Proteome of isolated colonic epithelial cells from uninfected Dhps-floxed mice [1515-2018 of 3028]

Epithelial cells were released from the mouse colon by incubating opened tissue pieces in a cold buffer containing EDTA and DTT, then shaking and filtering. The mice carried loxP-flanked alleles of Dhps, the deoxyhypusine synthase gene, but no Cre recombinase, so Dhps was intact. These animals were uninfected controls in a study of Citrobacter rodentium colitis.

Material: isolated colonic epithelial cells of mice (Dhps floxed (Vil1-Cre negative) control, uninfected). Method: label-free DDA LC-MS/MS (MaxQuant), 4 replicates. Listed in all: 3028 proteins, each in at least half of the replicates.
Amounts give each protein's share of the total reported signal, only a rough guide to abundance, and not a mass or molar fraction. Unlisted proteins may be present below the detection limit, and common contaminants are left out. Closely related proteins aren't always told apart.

Rank	Gene name	Protein	Amount (ppm)
1515	Slc2a1	Solute carrier family 2, facilitated glucose transporter member 1	33
1516	Son	Protein SON	33
1517	Oxsm	3-oxoacyl-[acyl-carrier-protein] synthase, mitochondrial	33
1518	Mrps16	Small ribosomal subunit protein bS16m	33
1519	Ewsr1	RNA-binding protein EWS	33
1520	Cpq	Carboxypeptidase Q	33
1521	Odr4	Protein odr-4 homolog	33
1522	S100a10	Protein S100-A10	33
1523	Gspt1	Eukaryotic peptide chain release factor GTP-binding subunit ERF3A	33
1524	Smdt1	Essential MCU regulator, mitochondrial	33
1525	Msmo1	Methylsterol monooxygenase 1	33
1526	Mrpl10	Large ribosomal subunit protein uL10m	33
1527	Clpx	ATP-dependent clpX-like chaperone, mitochondrial	33
1528	Man1a1	Mannosyl-oligosaccharide 1,2-alpha-mannosidase IA	33
1529	Rars2	Probable arginine--tRNA ligase, mitochondrial	33
1530	Pgls	6-phosphogluconolactonase	33
1531	S100a11	Protein S100-A11	33
1532	Gmps	GMP synthase [glutamine-hydrolyzing]	33
1533	Mff	Mitochondrial fission factor	33
1534	Nucb2	Nucleobindin-2	32
1535	Slc35b2	Adenosine 3'-phospho 5'-phosphosulfate transporter 1	32
1536	Fuca2	Plasma alpha-L-fucosidase	32
1537	Cybc1	Cytochrome b-245 chaperone 1	32
1538	Mrpl12	Large ribosomal subunit protein bL12m	32
1539	Ddx3y	ATP-dependent RNA helicase DDX3Y	32
1540	Tor1aip1	Torsin-1A-interacting protein 1	32
1541	Snw1	SNW domain-containing protein 1	32
1542	Tnpo1	Transportin-1	32
1543	Bzw1	eIF5-mimic protein 2	32
1544	Agpat1	1-acyl-sn-glycerol-3-phosphate acyltransferase alpha	32
1545	Add1	Alpha-adducin	32
1546	Sec23a	Protein transport protein Sec23A	32
1547	Sec61g	Protein transport protein Sec61 subunit gamma	32
1548	Lrpap1	Alpha-2-macroglobulin receptor-associated protein	31
1549	Golim4	Golgi integral membrane protein 4	31
1550	Eif3i	Eukaryotic translation initiation factor 3 subunit I	31
1551	G3bp2	Ras GTPase-activating protein-binding protein 2	31
1552	Atp6v1e1	V-type proton ATPase subunit E 1	31
1553	Tmed5	Transmembrane emp24 domain-containing protein 5	31
1554	Tfam	Transcription factor A, mitochondrial	31
1555	Snap23	Synaptosomal-associated protein 23	31
1556	Cnbp	CCHC-type zinc finger nucleic acid binding protein	31
1557	Slc9a3	Sodium/hydrogen exchanger 3	31
1558	Ccar1	Cell division cycle and apoptosis regulator protein 1	31
1559	Ola1	Obg-like ATPase 1	31
1560	Pwp2	Periodic tryptophan protein 2 homolog	31
1561	Crnkl1	Crooked neck-like protein 1	31
1562	Alg5	Dolichyl-phosphate beta-glucosyltransferase	31
1563	Gcat	2-amino-3-ketobutyrate coenzyme A ligase, mitochondrial	31
1564	Gpd1l	Glycerol-3-phosphate dehydrogenase 1-like protein	31
1565	Nt5c	5'(3')-deoxyribonucleotidase, cytosolic type	30
1566	Mcee	Methylmalonyl-CoA epimerase, mitochondrial	30
1567	Gbp2	Guanylate-binding protein 2	30
1568	Rnps1	RNA-binding protein with serine-rich domain 1	30
1569	Emc2	ER membrane protein complex subunit 2	30
1570	Slc25a22	Mitochondrial glutamate carrier 1	30
1571	Ddx39a	ATP-dependent RNA helicase DDX39A	30
1572	Sort1	Sortilin	30
1573	Alcam	CD166 antigen	30
1574	Naca	Nascent polypeptide-associated complex subunit alpha, muscle-specific form	30
1575	Mrpl58	Large ribosomal subunit protein mL62	30
1576	Gclm	Glutamate--cysteine ligase regulatory subunit	30
1577	Ube2d2/Ube2d3	Ubiquitin-conjugating enzyme E2 D2	30
1578	Mtch1	Mitochondrial carrier homolog 1	29
1579	Eif3m	Eukaryotic translation initiation factor 3 subunit M	29
1580	Copz1	Coatomer subunit zeta-1	29
1581	Bcas1	Breast carcinoma-amplified sequence 1 homolog	29
1582	Katnal2/Afg2a	Katanin p60 ATPase-containing subunit A-like 2	29
1583	Cd63	CD63 antigen	29
1584	Mrpl23	Large ribosomal subunit protein uL23m	29
1585	Pgm1	Phosphoglucomutase-1	29
1586	As3mt	Arsenite methyltransferase	29
1587	Nup160	Nuclear pore complex protein Nup160	29
1588	Mix23	Protein MIX23	29
1589	Rab35	Ras-related protein Rab-35	29
1590	Galnt1	Polypeptide N-acetylgalactosaminyltransferase 1	29
1591	Nlrx1	NLR family member X1	29
1592	Actbl2	Beta-actin-like protein 2	29
1593	Cdk5rap3	CDK5 regulatory subunit-associated protein 3	29
1594	Stx4	Syntaxin-4	29
1595	Itm2b	Integral membrane protein 2B	29
1596	Abracl	Costars family protein ABRACL	29
1597	Mrpl14	Large ribosomal subunit protein uL14m	29
1598	Derl1	Derlin-1	29
1599	Srrm2	Serine/arginine repetitive matrix protein 2	28
1600	Mrps18b	Small ribosomal subunit protein mS40	28
1601	Emc7	Endoplasmic reticulum membrane protein complex subunit 7	28
1602	Lsm8	U6 snRNA-associated Sm-like protein LSm8	28
1603	Hnrnph2	Heterogeneous nuclear ribonucleoprotein H2	28
1604	Atp6v1h	V-type proton ATPase subunit H	28
1605	Mrpl39	Large ribosomal subunit protein mL39	28
1606	Plpp2	Phospholipid phosphatase 2	28
1607	Tspan15	Tetraspanin-15	28
1608	Coasy	Bifunctional coenzyme A synthase	28
1609	Comtd1	Catechol O-methyltransferase domain-containing protein 1	28
1610	Mgat1	Alpha-1,3-mannosyl-glycoprotein 2-beta-N-acetylglucosaminyltransferase	28
1611	Cers2	Ceramide synthase 2	28
1612	Ddrgk1	DDRGK domain-containing protein 1	28
1613	Ddx6	Probable ATP-dependent RNA helicase DDX6	28
1614	Sart1	U4/U6.U5 tri-snRNP-associated protein 1	28
1615	Prps1	Ribose-phosphate pyrophosphokinase 1	28
1616	Tmem254	Transmembrane protein 254	28
1617	Pde2a	cGMP-dependent 3',5'-cyclic phosphodiesterase	28
1618	Comt	Catechol O-methyltransferase	28
1619	Sugt1	Protein SGT1 homolog	28
1620	Rdh13	Retinol dehydrogenase 13	28
1621	Sel1l	Protein sel-1 homolog 1	28
1622	Tap1	Antigen peptide transporter 1	27
1623	Tmem45b	Transmembrane protein 45B	27
1624	Mrps7	Small ribosomal subunit protein uS7m	27
1625	Sarnp	SAP domain-containing ribonucleoprotein	27
1626	Srrm1	Serine/arginine repetitive matrix protein 1	27
1627	Itpa	Inosine triphosphate pyrophosphatase	27
1628	Banf1	Barrier-to-autointegration factor	27
1629	Edc4	Enhancer of mRNA-decapping protein 4	27
1630	Cacybp	Calcyclin-binding protein	27
1631	Mrps17	Small ribosomal subunit protein uS17m	27
1632	S100a6	Protein S100-A6	27
1633	Tmem167a	Protein kish-A	27
1634	Rbm10	RNA-binding protein 10	27
1635	Yme1l1	ATP-dependent zinc metalloprotease YME1L1	27
1636	Pcbd2	Pterin-4-alpha-carbinolamine dehydratase 2	27
1637	Mrpl2	Large ribosomal subunit protein uL2m	27
1638	Abcb8	Mitochondrial potassium channel ATP-binding subunit	27
1639	Mlycd	Malonyl-CoA decarboxylase, mitochondrial	27
1640	U2surp	U2 snRNP-associated SURP motif-containing protein	26
1641	Usp14	Ubiquitin carboxyl-terminal hydrolase 14	26
1642	Nup50	Nuclear pore complex protein Nup50	26
1643	Q91V76	Ester hydrolase C11orf54 homolog	26
1644	Ppl	Periplakin	26
1645	Prkaca	cAMP-dependent protein kinase catalytic subunit alpha	26
1646	Glrx	Glutaredoxin-1	26
1647	Dtx3l	E3 ubiquitin-protein ligase DTX3L	26
1648	Rps15	Small ribosomal subunit protein uS19	26
1649	Cask	Peripheral plasma membrane protein CASK	26
1650	Agk	Acylglycerol kinase, mitochondrial	26
1651	Lyn	Tyrosine-protein kinase Lyn	26
1652	Hmgn5	High mobility group nucleosome-binding domain-containing protein 5	26
1653	Atox1	Copper transport protein ATOX1	26
1654	Prpf4	U4/U6 small nuclear ribonucleoprotein Prp4	26
1655	Prcp	Lysosomal Pro-X carboxypeptidase	26
1656	Mrpl24	Large ribosomal subunit protein uL24m	26
1657	Ctse	Cathepsin E	26
1658	Bpnt2	Golgi-resident adenosine 3',5'-bisphosphate 3'-phosphatase	26
1659	Paqr4	Progestin and adipoQ receptor family member 4	26
1660	Pycr1	Pyrroline-5-carboxylate reductase 1, mitochondrial	26
1661	Hnrnpdl	Heterogeneous nuclear ribonucleoprotein D-like	26
1662	Mrpl45	Large ribosomal subunit protein mL45	26
1663	Mrpl20	Large ribosomal subunit protein bL20m	25
1664	Nup214	Nuclear pore complex protein Nup214	25
1665	Cwh43	PGAP2-interacting protein	25
1666	Tsn	Translin	25
1667	Nedd4	E3 ubiquitin-protein ligase NEDD4	25
1668	Baiap2l1	BAR/IMD domain-containing adapter protein 2-like 1	25
1669	Pgap1	GPI inositol-deacylase	25
1670	Btf3	Transcription factor BTF3	25
1671	Txnrd2	Thioredoxin reductase 2, mitochondrial	25
1672	Fdxr	NADPH:adrenodoxin oxidoreductase, mitochondrial	25
1673	Nln	Neurolysin, mitochondrial	25
1674	Smpd3	Sphingomyelin phosphodiesterase 3	25
1675	Acsf3	Malonate--CoA ligase ACSF3, mitochondrial	25
1676	Mrpl44	Large ribosomal subunit protein mL44	25
1677	Igf2r	Cation-independent mannose-6-phosphate receptor	25
1678	Mrpl19	Large ribosomal subunit protein bL19m	25
1679	Dnpep	Aspartyl aminopeptidase	25
1680	Mrpl16	Large ribosomal subunit protein uL16m	25
1681	Xrn2	5'-3' exoribonuclease 2	25
1682	Sord	Sorbitol dehydrogenase	25
1683	Yipf4	Protein YIPF4	25
1684	Cbs	Cystathionine beta-synthase	25
1685	Tes	Testin	25
1686	Cyp20a1	Cytochrome P450 20A1	25
1687	Dync1li1	Cytoplasmic dynein 1 light intermediate chain 1	24
1688	Gnas	Guanine nucleotide-binding protein G(s) subunit alpha isoforms XLas	24
1689	Mrpl13	Large ribosomal subunit protein uL13m	24
1690	Gcc2	GRIP and coiled-coil domain-containing protein 2	24
1691	Usp39	Ubiquitin carboxyl-terminal hydrolase 39	24
1692	Coq3	Ubiquinone biosynthesis O-methyltransferase, mitochondrial	24
1693	Mrpl3	Large ribosomal subunit protein uL3m	24
1694	Cnp	2',3'-cyclic-nucleotide 3'-phosphodiesterase	24
1695	Hsdl2	Hydroxysteroid dehydrogenase-like protein 2	24
1696	Anp32b	Acidic leucine-rich nuclear phosphoprotein 32 family member B	24
1697	Mrpl27	Large ribosomal subunit protein bL27m	24
1698	Rae1	mRNA export factor	24
1699	Cth	Cystathionine gamma-lyase	24
1700	Fmr1	Fragile X messenger ribonucleoprotein 1	24
1701	H3-3a/H3-5	Histone H3.3	24
1702	Ppil1	Peptidyl-prolyl cis-trans isomerase-like 1	24
1703	Faah	Fatty-acid amide hydrolase 1	24
1704	Gss	Glutathione synthetase	24
1705	Kpna2	Importin subunit alpha-1	24
1706	Sdcbp2	Syntenin-2	24
1707	Ndufaf1	Complex I intermediate-associated protein 30, mitochondrial	24
1708	Plcb3	1-phosphatidylinositol 4,5-bisphosphate phosphodiesterase beta-3	24
1709	Nup210	Nuclear pore membrane glycoprotein 210	24
1710	Mif	Macrophage migration inhibitory factor	24
1711	Lamtor1	Ragulator complex protein LAMTOR1	24
1712	Anxa6	Annexin A6	24
1713	Gar1	H/ACA ribonucleoprotein complex subunit 1	24
1714	Eps8l2	Epidermal growth factor receptor kinase substrate 8-like protein 2	24
1715	Reg3b	Regenerating islet-derived protein 3-beta	24
1716	Ssrp1	FACT complex subunit SSRP1	24
1717	Vps13c	Intermembrane lipid transfer protein VPS13C	24
1718	Mrpl33	Large ribosomal subunit protein bL33m	24
1719	Aimp1	Aminoacyl tRNA synthase complex-interacting multifunctional protein 1	24
1720	Sf3b6	Splicing factor 3B subunit 6	23
1721	Psmd14	26S proteasome non-ATPase regulatory subunit 14	23
1722	Golph3	Golgi phosphoprotein 3	23
1723	Nfu1	NFU1 iron-sulfur cluster scaffold homolog, mitochondrial	23
1724	Snrpc	U1 small nuclear ribonucleoprotein C	23
1725	Iigp1	Interferon-inducible GTPase 1	23
1726	Timm23	Mitochondrial import inner membrane translocase subunit Tim23	23
1727	Snx5	Sorting nexin-5	23
1728	Eif4g2	Eukaryotic translation initiation factor 4 gamma 2	23
1729	Cdc42bpb	Serine/threonine-protein kinase MRCK beta	23
1730	Bspry	B box and SPRY domain-containing protein	23
1731	Cog2	Conserved oligomeric Golgi complex subunit 2	23
1732	Ranbp1	Ran-specific GTPase-activating protein	23
1733	Eif5	Eukaryotic translation initiation factor 5	23
1734	Slc9a1	Sodium/hydrogen exchanger 1	23
1735	Neu1	Sialidase-1	23
1736	Eif4e	Eukaryotic translation initiation factor 4E	23
1737	Dcps	m7GpppX diphosphatase	23
1738	Prss30	Serine protease 30	23
1739	Hnf4a	Hepatocyte nuclear factor 4-alpha	23
1740	Ap3d1	AP-3 complex subunit delta-1	23
1741	Casp8	Caspase-8	23
1742	Srsf5	Serine/arginine-rich splicing factor 5	23
1743	Eif6	Eukaryotic translation initiation factor 6	23
1744	Mrps11	Small ribosomal subunit protein uS11m	23
1745	Coq7	NADPH-dependent 3-demethoxyubiquinone 3-hydroxylase, mitochondrial	23
1746	H2bc26/H2bu2/H2bc21	Histone H2B type 3-B	23
1747	Mrps15	Small ribosomal subunit protein uS15m	22
1748	Mrps26	Small ribosomal subunit protein mS26	22
1749	Frk	Tyrosine-protein kinase FRK	22
1750	Ap2s1	AP-2 complex subunit sigma	22
1751	Anp32a/Anp32c	Acidic leucine-rich nuclear phosphoprotein 32 family member A	22
1752	Slc1a5	Neutral amino acid transporter B(0)	22
1753	Mapre2	Microtubule-associated protein RP/EB family member 2	22
1754	Atp6v0a2	V-type proton ATPase 116 kDa subunit a 2	22
1755	Dpp3	Dipeptidyl peptidase 3	22
1756	Eif2a	Eukaryotic translation initiation factor 2A	22
1757	Acp5	Tartrate-resistant acid phosphatase type 5	22
1758	Znf22	Zinc finger protein 22	22
1759	Cox20	Cytochrome c oxidase assembly protein COX20, mitochondrial	22
1760	Rnasel	2-5A-dependent ribonuclease	22
1761	Srp54	Signal recognition particle subunit SRP54	22
1762	Slc44a4	Choline transporter-like protein 4	22
1763	St13	Hsc70-interacting protein	22
1764	Cux1	Protein CASP	22
1765	Ints3	Integrator complex subunit 3	22
1766	Srp68	Signal recognition particle subunit SRP68	22
1767	Tmem11	Transmembrane protein 11, mitochondrial	22
1768	Cryl1	Lambda-crystallin homolog	22
1769	Glo1	Lactoylglutathione lyase	22
1770	Psap	Prosaposin	22
1771	Slc4a4	Electrogenic sodium bicarbonate cotransporter 1	22
1772	Slc30a7	Zinc transporter 7	22
1773	Pacsin2	Protein kinase C and casein kinase substrate in neurons protein 2	22
1774	Pigk	GPI-anchor transamidase	22
1775	Pml	Protein PML	22
1776	Mrpl47	Large ribosomal subunit protein uL29m	21
1777	Sh3bgrl3	SH3 domain-binding glutamic acid-rich-like protein 3	21
1778	Endog	Endonuclease G, mitochondrial	21
1779	Akap1	A-kinase anchor protein 1, mitochondrial	21
1780	Cad	Multifunctional protein CAD	21
1781	Hdhd5	Haloacid dehalogenase-like hydrolase domain-containing 5	21
1782	Hmgn1	Non-histone chromosomal protein HMG-14	21
1783	Stard10	START domain-containing protein 10	21
1784	Crocc	Rootletin	21
1785	Shmt1	Serine hydroxymethyltransferase, cytosolic	21
1786	Sgsm3	Small G protein signaling modulator 3	21
1787	Agpat2	1-acyl-sn-glycerol-3-phosphate acyltransferase beta	21
1788	Rfk	Riboflavin kinase	21
1789	Mrpl41	Large ribosomal subunit protein mL41	21
1790	Tmem256	Transmembrane protein 256	21
1791	Osbp	Oxysterol-binding protein 1	20
1792	Fads2	Acyl-CoA 6-desaturase	20
1793	Yipf1	Protein YIPF1	20
1794	Erg28	Ergosterol biosynthetic protein 28 homolog	20
1795	Cib1	Calcium and integrin-binding protein 1	20
1796	Sun1	SUN domain-containing protein 1	20
1797	Hpcal1	Hippocalcin-like protein 1	20
1798	Edem3	ER degradation-enhancing alpha-mannosidase-like protein 3	20
1799	Psme3	Proteasome activator complex subunit 3	20
1800	Lars1	Leucine--tRNA ligase, cytoplasmic	20
1801	Usp7	Ubiquitin carboxyl-terminal hydrolase 7	20
1802	Ldah	Lipid droplet-associated hydrolase	20
1803	Lyrm4	LYR motif-containing protein 4	20
1804	Mfn1	Mitofusin-1	20
1805	Chid1	Chitinase domain-containing protein 1	20
1806	Ttc39a	Tetratricopeptide repeat protein 39A	20
1807	Diaph1	Protein diaphanous homolog 1	20
1808	Spint1	Kunitz-type protease inhibitor 1	20
1809	Higd2a	HIG1 domain family member 2A	20
1810	Mrpl40	Large ribosomal subunit protein mL40	20
1811	Vkorc1l1	Vitamin K epoxide reductase complex subunit 1-like protein 1	20
1812	Kpna4	Importin subunit alpha-3	20
1813	Pgam5	Serine/threonine-protein phosphatase PGAM5, mitochondrial	20
1814	Tomm22	Mitochondrial import receptor subunit TOM22 homolog	20
1815	Uchl5	Ubiquitin carboxyl-terminal hydrolase isozyme L5	20
1816	Blvrb	Flavin reductase (NADPH)	20
1817	Cds2	Phosphatidate cytidylyltransferase 2	20
1818	Htra2	Serine protease HTRA2, mitochondrial	19
1819	Septin9	Septin-9	19
1820	Pds5b	Sister chromatid cohesion protein PDS5 homolog B	19
1821	Prpf31	U4/U6 small nuclear ribonucleoprotein Prp31	19
1822	Hint3	Adenosine 5'-monophosphoramidase HINT3	19
1823	Fmo2	Dimethylaniline monooxygenase [N-oxide-forming] 2	19
1824	Fam3a	Protein FAM3A	19
1825	Idi1	Isopentenyl-diphosphate Delta-isomerase 1	19
1826	Mgat3	Beta-1,4-mannosyl-glycoprotein 4-beta-N-acetylglucosaminyltransferase	19
1827	Ankfy1	Rabankyrin-5	19
1828	Macrod1	ADP-ribose glycohydrolase MACROD1	19
1829	Retsat	All-trans-retinol 13,14-reductase	19
1830	Emc3	ER membrane protein complex subunit 3	19
1831	Supt16h	FACT complex subunit SPT16	19
1832	Mrps28	Small ribosomal subunit protein bS1m	19
1833	Sf3b4	Splicing factor 3B subunit 4	19
1834	Prp4k	Serine/threonine-protein kinase PRP4 homolog	19
1835	Myo1e	Unconventional myosin-Ie	19
1836	Mettl26	Methyltransferase-like 26	19
1837	Skt	Sickle tail protein	19
1838	Sec16a	Protein transport protein Sec16A	19
1839	Atp6v0a1	V-type proton ATPase 116 kDa subunit a 1	19
1840	Glrx3	Glutaredoxin-3	19
1841	Ppt1	Palmitoyl-protein thioesterase 1	19
1842	Pdcd10	Programmed cell death protein 10	19
1843	Esrp1	Epithelial splicing regulatory protein 1	19
1844	Cdk5	Cyclin-dependent kinase 5	19
1845	Lrrc1	Leucine-rich repeat-containing protein 1	19
1846	Bcl2l14	Apoptosis facilitator Bcl-2-like protein 14	19
1847	Cog3	Conserved oligomeric Golgi complex subunit 3	19
1848	Hnrnpul1	Heterogeneous nuclear ribonucleoprotein U-like protein 1	19
1849	Usp9x	Ubiquitin carboxyl-terminal hydrolase 9X	19
1850	Slc33a1	Acetyl-coenzyme A transporter 1	19
1851	Ush1c	Harmonin	19
1852	Eif3h	Eukaryotic translation initiation factor 3 subunit H	19
1853	Erlin1	Erlin-1	19
1854	Ube2m	NEDD8-conjugating enzyme Ubc12	18
1855	Yipf3	Protein YIPF3	18
1856	Postn	Periostin	18
1857	Sec24a	Protein transport protein Sec24A	18
1858	Ccdc51	Mitochondrial potassium channel	18
1859	Fkbp1a	Peptidyl-prolyl cis-trans isomerase FKBP1A	18
1860	Chtop	Chromatin target of PRMT1 protein	18
1861	Prkar1a	cAMP-dependent protein kinase type I-alpha regulatory subunit	18
1862	Vamp8	Vesicle-associated membrane protein 8	18
1863	Galnt5	Polypeptide N-acetylgalactosaminyltransferase 5	18
1864	Pcna	Proliferating cell nuclear antigen	18
1865	Trabd	TraB domain-containing protein	18
1866	Tspan13	Tetraspanin-13	18
1867	Cpsf6	Cleavage and polyadenylation specificity factor subunit 6	18
1868	Ndrg2	Protein NDRG2	18
1869	Cd44	CD44 antigen	18
1870	Epb41l2	Band 4.1-like protein 2	18
1871	Fam114a1	Protein Noxp20	18
1872	Tars2	Threonine--tRNA ligase, mitochondrial	18
1873	Eif4h	Eukaryotic translation initiation factor 4H	18
1874	Rab32	Ras-related protein Rab-32	18
1875	Ssbp1	Single-stranded DNA-binding protein, mitochondrial	18
1876	Fut4	Alpha-(1,3)-fucosyltransferase 4	18
1877	Mrpl53	Large ribosomal subunit protein mL53	18
1878	Zc3hav1	Zinc finger CCCH-type antiviral protein 1	18
1879	Tmx3	Protein disulfide-isomerase TMX3	18
1880	Bax	Apoptosis regulator BAX	18
1881	Auh	Methylglutaconyl-CoA hydratase, mitochondrial	18
1882	Rtn4ip1	NAD(P)H oxidoreductase RTN4IP1, mitochondrial	18
1883	Mrpl22	Large ribosomal subunit protein uL22m	18
1884	Mrps2	Small ribosomal subunit protein uS2m	18
1885	Psmd4	26S proteasome non-ATPase regulatory subunit 4	18
1886	Polr2b	DNA-directed RNA polymerase II subunit RPB2	18
1887	Dglucy	D-glutamate cyclase, mitochondrial	18
1888	Sar1a	Small COPII coat GTPase SAR1A	18
1889	Tra2a	Transformer-2 protein homolog alpha	18
1890	Sppl2a	Signal peptide peptidase-like 2A	17
1891	Pafah2	Platelet-activating factor acetylhydrolase 2, cytoplasmic	17
1892	Cd47	Leukocyte surface antigen CD47	17
1893	Sin3a	Paired amphipathic helix protein Sin3a	17
1894	Ncbp1	Nuclear cap-binding protein subunit 1	17
1895	Parp9	Protein mono-ADP-ribosyltransferase PARP9	17
1896	Cast	Calpastatin	17
1897	Mars1	Methionine--tRNA ligase, cytoplasmic	17
1898	Ube2k	Ubiquitin-conjugating enzyme E2 K	17
1899	Mrpl38	Large ribosomal subunit protein mL38	17
1900	Dync1i2	Cytoplasmic dynein 1 intermediate chain 2	17
1901	Top2a	DNA topoisomerase 2-alpha	17
1902	Dazap1	DAZ-associated protein 1	17
1903	H6pd	GDH/6PGL endoplasmic bifunctional protein	17
1904	Kiaa2013	Uncharacterized protein KIAA2013	17
1905	Aimp2	Aminoacyl tRNA synthase complex-interacting multifunctional protein 2	17
1906	Plbd1	Phospholipase B-like 1	17
1907	Cops2	COP9 signalosome complex subunit 2	17
1908	Eif3d	Eukaryotic translation initiation factor 3 subunit D	17
1909	Aars1	Alanine--tRNA ligase, cytoplasmic	17
1910	Poldip2	Polymerase delta-interacting protein 2	17
1911	Eif1/Eif1b	Eukaryotic translation initiation factor 1	17
1912	Ppox	Protoporphyrinogen oxidase	17
1913	Dcakd	Dephospho-CoA kinase domain-containing protein	17
1914	Elob	Elongin-B	17
1915	Fhl1	Four and a half LIM domains protein 1	17
1916	Slc4a1	Band 3 anion transport protein	17
1917	Spg7	Mitochondrial inner membrane m-AAA protease component paraplegin	17
1918	Smarcd2	SWI/SNF-related matrix-associated actin-dependent regulator of chromatin subfamily D member 2	17
1919	Gprc5a	Retinoic acid-induced protein 3	17
1920	Ufc1	Ubiquitin-fold modifier-conjugating enzyme 1	17
1921	Rcn2	Reticulocalbin-2	17
1922	Atp6v0c	V-type proton ATPase 16 kDa proteolipid subunit c	17
1923	Aldh1l1	Cytosolic 10-formyltetrahydrofolate dehydrogenase	17
1924	Gstm3	Glutathione S-transferase Mu 3	16
1925	Card19	Caspase recruitment domain-containing protein 19	16
1926	Lsm2	U6 snRNA-associated Sm-like protein LSm2	16
1927	Pafah1b2	Platelet-activating factor acetylhydrolase IB subunit alpha2	16
1928	B3gnt6	Acetylgalactosaminyl-O-glycosyl-glycoprotein beta-1,3-N-acetylglucosaminyltransferase	16
1929	Vps45	Vacuolar protein sorting-associated protein 45	16
1930	Gmppb	Mannose-1-phosphate guanylyltransferase catalytic subunit beta	16
1931	Nit1	Deaminated glutathione amidase	16
1932	Map2k2	Dual specificity mitogen-activated protein kinase kinase 2	16
1933	Sympk	Symplekin	16
1934	Cul4a	Cullin-4A	16
1935	Stk25/Stk26	Serine/threonine-protein kinase 25	16
1936	Chmp6	Charged multivesicular body protein 6	16
1937	Pycr3	Pyrroline-5-carboxylate reductase 3	16
1938	Lars2	Probable leucine--tRNA ligase, mitochondrial	16
1939	Vti1b	Vesicle transport through interaction with t-SNAREs homolog 1B	16
1940	Nxpe4	NXPE family member 4	16
1941	Cbx5	Chromobox protein homolog 5	16
1942	Sf3a2	Splicing factor 3A subunit 2	16
1943	Pde4dip	Myomegalin	16
1944	Sdf2	Stromal cell-derived factor 2	16
1945	Pelp1	Proline-, glutamic acid- and leucine-rich protein 1	16
1946	Ptpmt1	Phosphatidylglycerophosphatase and protein-tyrosine phosphatase 1	16
1947	Msra	Mitochondrial peptide methionine sulfoxide reductase	16
1948	Htatip2	Protein HTATIP2	16
1949	Atp6v1g1	V-type proton ATPase subunit G 1	16
1950	Mtrex	Exosome RNA helicase MTR4	16
1951	Nhp2	H/ACA ribonucleoprotein complex subunit 2	16
1952	Ca9	Carbonic anhydrase 9	16
1953	Rad21	Double-strand-break repair protein rad21 homolog	16
1954	Vmp1	Vacuole membrane protein 1	16
1955	Psmb7	Proteasome subunit beta type-7	16
1956	Cog1	Conserved oligomeric Golgi complex subunit 1	16
1957	Asns	Asparagine synthetase [glutamine-hydrolyzing]	16
1958	Lgmn	Legumain	16
1959	Pex14	Peroxisomal membrane protein PEX14	16
1960	Pdk1	[Pyruvate dehydrogenase (acetyl-transferring)] kinase isozyme 1, mitochondrial	16
1961	Aga	N(4)-(beta-N-acetylglucosaminyl)-L-asparaginase	16
1962	Tmem126a	Transmembrane protein 126A	16
1963	Acot9/Acot10	Acyl-coenzyme A thioesterase 9, mitochondrial	16
1964	Gal3st2	Galactose-3-O-sulfotransferase 2	16
1965	Tmem167b	Protein kish-B	16
1966	Tmtc3	Protein O-mannosyl-transferase TMTC3	16
1967	Crat	Carnitine O-acetyltransferase	16
1968	Mrps6	Small ribosomal subunit protein bS6m	15
1969	Tmem165	Putative divalent cation/proton antiporter TMEM165	15
1970	Minpp1	Multiple inositol polyphosphate phosphatase 1	15
1971	Emc8	ER membrane protein complex subunit 8	15
1972	Drg1	Developmentally-regulated GTP-binding protein 1	15
1973	Snx6	Sorting nexin-6	15
1974	Hagh	Hydroxyacylglutathione hydrolase, mitochondrial	15
1975	Adpgk	ADP-dependent glucokinase	15
1976	Adck5	Uncharacterized aarF domain-containing protein kinase 5	15
1977	Rab11fip1	Rab11 family-interacting protein 1	15
1978	Abcf1	ATP-binding cassette sub-family F member 1	15
1979	Atp6v1c1	V-type proton ATPase subunit C 1	15
1980	Bub3	Mitotic checkpoint protein BUB3	15
1981	Ap1s1	AP-1 complex subunit sigma-1A	15
1982	Nasp	Nuclear autoantigenic sperm protein	15
1983	Fga	Fibrinogen alpha chain	15
1984	Fam136a	Protein FAM136A	15
1985	Lamtor3	Ragulator complex protein LAMTOR3	15
1986	Thop1	Thimet oligopeptidase	15
1987	Gak	Cyclin-G-associated kinase	15
1988	Pisd	Phosphatidylserine decarboxylase proenzyme, mitochondrial	15
1989	Cog4	Conserved oligomeric Golgi complex subunit 4	15
1990	Isg15	Ubiquitin-like protein ISG15	15
1991	Pam16	Mitochondrial import inner membrane translocase subunit TIM16	15
1992	Abhd16a	Phosphatidylserine lipase ABHD16A	15
1993	Got1	Aspartate aminotransferase, cytoplasmic	15
1994	Mrpl1	Large ribosomal subunit protein uL1m	15
1995	Kpna6/Kpna1	Importin subunit alpha-7	15
1996	Atf1/Creb1	Cyclic AMP-dependent transcription factor ATF-1	15
1997	Snx3	Sorting nexin-3	15
1998	Ubxn4	UBX domain-containing protein 4	15
1999	Acox3	Peroxisomal acyl-coenzyme A oxidase 3	15
2000	Copg2	Coatomer subunit gamma-2	15
2001	Ap3m1	AP-3 complex subunit mu-1	15
2002	Wbp11	WW domain-binding protein 11	15
2003	Tcerg1	Transcription elongation regulator 1	15
2004	Ndrg3	Protein NDRG3	15
2005	Ndufaf2	NADH dehydrogenase [ubiquinone] 1 alpha subcomplex assembly factor 2	15
2006	Nup133	Nuclear pore complex protein Nup133	14
2007	Emc10	ER membrane protein complex subunit 10	14
2008	Seh1l	Nucleoporin SEH1	14
2009	Qdpr	Dihydropteridine reductase	14
2010	Raver1	Ribonucleoprotein PTB-binding 1	14
2011	Bcas2	Pre-mRNA-splicing factor SPF27	14
2012	Zc3h18	Zinc finger CCCH domain-containing protein 18	14
2013	Arfgef2	Brefeldin A-inhibited guanine nucleotide-exchange protein 2	14
2014	Abcb6	ATP-binding cassette sub-family B member 6	14
2015	Timm17b	Mitochondrial import inner membrane translocase subunit Tim17-B	14
2016	Hsd17b7	3-keto-steroid reductase/17-beta-hydroxysteroid dehydrogenase 7	14
2017	Dbnl	Drebrin-like protein	14
2018	Tmem238	Transmembrane protein 238	14